# PA14_61300 – Putative methyl-accepting chemotaxis protein (MCP), Pseudomonas aeruginosa

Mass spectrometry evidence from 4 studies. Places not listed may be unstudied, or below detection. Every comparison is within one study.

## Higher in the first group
- SsoPox W263I lactonase vs inactive SsoPox 5A8 [Pseudomonas aeruginosa PA14 cultures]: 1.6× (n=4)
- SsoPox W263I plus GcL lactonases vs inactive SsoPox 5A8 [Pseudomonas aeruginosa PA14 cultures]: 1.9× (n=4)
- 10 µM calprotectin vs untreated [Pseudomonas aeruginosa PA14 cells grown in metal-replete chemically defined medium]: 1.6× (n=5)
- 10 h vs 1 h of growth [Pseudomonas aeruginosa PA14 liquid cultures]: 1.7× (n=4)

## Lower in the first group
- nutrient-replete growth vs 48 h nitrogen starvation [Pseudomonas aeruginosa UCBPP-PA14 cells in MOPS minimal medium]: 2.2× (n=4)